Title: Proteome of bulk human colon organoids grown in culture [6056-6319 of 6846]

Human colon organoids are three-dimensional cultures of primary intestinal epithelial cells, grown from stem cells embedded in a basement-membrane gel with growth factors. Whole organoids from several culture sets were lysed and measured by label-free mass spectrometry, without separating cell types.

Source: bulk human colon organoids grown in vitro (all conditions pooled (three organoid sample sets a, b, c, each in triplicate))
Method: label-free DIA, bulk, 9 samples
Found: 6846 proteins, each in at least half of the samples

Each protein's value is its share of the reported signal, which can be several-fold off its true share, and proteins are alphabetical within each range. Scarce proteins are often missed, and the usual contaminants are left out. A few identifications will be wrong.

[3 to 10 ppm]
ABHD6 [Q9BV23]; ACBD6 [Q9BR61]; ACOX3 [O15254]; AGAP1 [Q9UPQ3]; AGGF1 [Q8N302]; AKAP5 [P24588]; ALMS1 [Q8TCU4]; ANKRD10 [Q9NXR5]; ARFGEF3 [Q5TH69]; ARIH2 [O95376]; ARR3 [P36575]; ARSL [P51690]; ATF6B [Q99941]; ATP11B [Q9Y2G3]; B3GAT3 [O94766]; BCKDK [O14874]; BCL11B [Q9C0K0]; BLTP3B [A0JNW5]; BRAT1 [Q6PJG6].
C1GALT1C1 [Q96EU7]; C5orf24 [Q7Z6I8]; CARNMT1 [Q8N4J0]; CBX4 [O00257]; CBX8 [Q9HC52]; CCDC137 [Q6PK04]; CCZ1B/CCZ1 [P86790]; CDC123 [O75794]; CDCA8 [Q53HL2]; CDR2L [Q86X02]; CFTR [P13569]; CHKB [Q9Y259]; CHTF18 [Q8WVB6]; CINP [Q9BW66]; CIZ1 [Q9ULV3]; COQ6 [Q9Y2Z9]; CREBBP [Q92793]; CRTC3 [Q6UUV7]; CYRIA [Q9H0Q0].
DAXX [Q9UER7]; DCAF11 [Q8TEB1]; DCBLD1 [Q8N8Z6]; DDHD2 [O94830]; DDX10 [Q13206]; DIP2A [Q14689]; DOCK10 [Q96BY6]; DSG3 [P32926]; DYM [Q7RTS9]; ECSIT [Q9BQ95]; EED [O75530]; EFR3A [Q14156]; EHD2 [Q9NZN4]; ENGASE [Q8NFI3]; EOGT [Q5NDL2]; ERCC5 [P28715]; ERI1 [Q8IV48]; EVI5 [O60447]; EXOC6 [Q8TAG9].
F8A1 [P23610]; FADS1 [O60427]; FAM76B [Q5HYJ3]; FAM83F [Q8NEG4]; FAR1 [Q8WVX9]; FARS2 [O95363]; FGD6 [Q6ZV73]; FHIP2B [Q86V87]; FHIT [P49789]; FIBP [O43427]; FKBP8 [Q14318]; FOXO1 [Q12778]; FOXP4 [Q8IVH2]; FYTTD1 [Q96QD9]; FZD5 [Q13467]; GLE1 [Q53GS7]; HDAC2 [Q92769]; HERC2 [O95714]; HOMEZ [Q8IX15].
HSF1 [Q00613]; IFI27L2 [Q9H2X8]; IKBKE [Q14164]; IMP3 [Q9NV31]; INPP5A [Q14642]; IQGAP3 [Q86VI3]; JAK1 [P23458]; KDM5B [Q9UGL1]; KIF2C [Q99661]; KIF3A [Q9Y496]; KMT2A [Q03164]; KNSTRN [Q9Y448]; KRTCAP3 [Q53RY4]; LIAS [O43766]; LRCH4 [O75427]; LRP6 [O75581]; MAK16 [Q9BXY0]; MALT1 [Q9UDY8]; MAP3K20 [Q9NYL2].
MARCHF5 [Q9NX47]; MAST3 [O60307]; MBD1 [Q9UIS9]; MBIP [Q9NS73]; MED13 [Q9UHV7]; MED17 [Q9NVC6]; MGAT4A [Q9UM21]; MTA3 [Q9BTC8]; MTMR3 [Q13615]; MTX1 [Q13505]; NAF1 [Q96HR8]; NCOA1 [Q15788]; NCOA4 [Q13772]; NFKBIE [O00221]; NMRK1 [Q9NWW6]; NOM1 [Q5C9Z4]; NOS1AP [O75052]; NPDC1 [Q9NQX5]; NRCAM [Q92823].
NT5DC3 [Q86UY8]; NUDT14 [O95848]; NUDT18 [Q6ZVK8]; NUSAP1 [Q9BXS6]; NXPE4 [Q6UWF7]; OGFOD1 [Q8N543]; OSBPL1A [Q9BXW6]; OSBPL5 [Q9H0X9]; OTUD5 [Q96G74]; PABIR2 [Q7Z309]; PAN2 [Q504Q3]; PARD3B [Q8TEW8]; PCSK1 [P29120]; PCYOX1L [Q8NBM8]; PDE8A [O60658]; PDPK1 [O15530]; PELO [Q9BRX2]; PLXNA1 [Q9UIW2]; POGZ [Q7Z3K3].
POLD2 [P49005]; PPFIA3 [O75145]; PRKAG2 [Q9UGJ0]; PSAPL1 [Q6NUJ1]; PSEN1 [P49768]; PSMG4 [Q5JS54]; PTP4A1 [Q93096]; RAB20 [Q9NX57]; RAB23 [Q9ULC3]; RALGAPA1 [Q6GYQ0]; RANBP9 [Q96S59]; RAPGEF2 [Q9Y4G8]; RAPGEFL1 [Q9UHV5]; RB1CC1 [Q8TDY2]; RC3H1 [Q5TC82]; RCL1 [Q9Y2P8]; RIN1 [Q13671]; RIOX2 [Q8IUF8]; RNASE4 [P34096].
RNGTT [O60942]; ROGDI [Q9GZN7]; RRAGA [Q7L523]; RUSF1 [Q96GQ5]; SCG3 [Q8WXD2]; SDAD1 [Q9NVU7]; SENP3 [Q9H4L4]; SFXN4 [Q6P4A7]; SHF [A0A8I5QJ71]; SHROOM1 [Q2M3G4]; SLC20A2 [Q08357]; SLC26A6 [Q9BXS9]; SLC30A9 [Q6PML9]; SMAD5 [Q99717]; SMARCAL1 [Q9NZC9]; SMARCD1 [Q96GM5]; SNX8 [Q9Y5X2]; SOWAHA [Q2M3V2]; SP2 [Q02086].
SPATA20 [Q8TB22]; SPOUT1 [Q5T280]; STX5 [Q13190]; TAF12 [Q16514]; TAF5 [Q15542]; TAOK1 [Q7L7X3]; TBC1D24 [Q9ULP9]; TBC1D30 [Q9Y2I9]; TBCEL [Q5QJ74]; TBL1X [O60907]; TCEA3 [O75764]; TCF12 [Q99081]; TCP11L1 [Q9NUJ3]; TDP1 [Q9NUW8]; TESK2 [Q96S53]; TFB1M [Q8WVM0]; TGFBRAP1 [Q8WUH2]; TLR3 [O15455]; TMEM165 [Q9HC07].
TMEM181 [Q9P2C4]; TMEM97 [Q5BJF2]; TNFAIP2 [Q03169]; TNFRSF21 [O75509]; TNFSF12/TNFSF13 [O43508]; TNPO2 [O14787]; TP53BP2 [Q13625]; TRAM1 [Q15629]; TRIM24 [O15164]; TRIM4 [Q9C037]; TSEN34 [Q9BSV6]; TSPYL1 [Q9H0U9]; UBE2S [Q16763]; UBN2 [Q6ZU65]; UQCC1 [Q9NVA1]; USP16 [Q9Y5T5]; VMP1 [Q96GC9]; VPS8 [Q8N3P4]; WDR4 [P57081].
WWTR1 [Q9GZV5]; YIF1A [O95070]; YIPF5 [Q969M3]; YPEL5 [P62699]; ZBTB14 [O43829]; ZHX3 [Q9H4I2]; ZMYM3 [Q14202]; ZNF24 [P17028]; ZNF468 [Q5VIY5]; ZNF511 [Q8NB15]; ZNF579 [Q8NAF0]; ZNF800 [Q2TB10]; ZNHIT2 [Q9UHR6].

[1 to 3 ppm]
ARHGEF37 [A1IGU5]; ASXL2 [Q76L83]; ATG2A [Q2TAZ0]; BICRAL [Q6AI39]; CCNB1 [P14635]; DNASE1 [P24855]; EEIG2 [Q5T8I3]; EPHB4 [P54760]; EVX1 [P49640]; GABPB1 [Q06547]; GABPB2 [Q8TAK5]; GCNT1 [Q02742]; GPR162 [Q16538]; GPS2 [Q13227]; HMGN3 [Q15651]; ITIH5 [Q86UX2]; KCTD12 [Q96CX2]; MACC1 [Q6ZN28]; MED16 [Q9Y2X0]; MICAL2 [O94851]; MTO1 [Q9Y2Z2].
NBR1 [Q14596]; NUB1 [Q9Y5A7]; OFD1 [O75665]; PDE4D [Q08499]; POFUT2 [Q9Y2G5]; RBM38 [Q9H0Z9]; RBMX2 [Q9Y388]; RBSN [Q9H1K0]; SBF2 [Q86WG5]; SEMA3C [Q99985]; SLC9A6 [Q92581]; SNCA [P37840]; SPNS1 [Q9H2V7]; SUZ12 [Q15022]; TAOK2 [Q9UL54]; TEAD1 [P28347]; TMEM126B [Q8IUX1]; TRAF4 [Q9BUZ4]; UBN1 [Q9NPG3]; UBXN2A [P68543]; ZNF644 [Q9H582].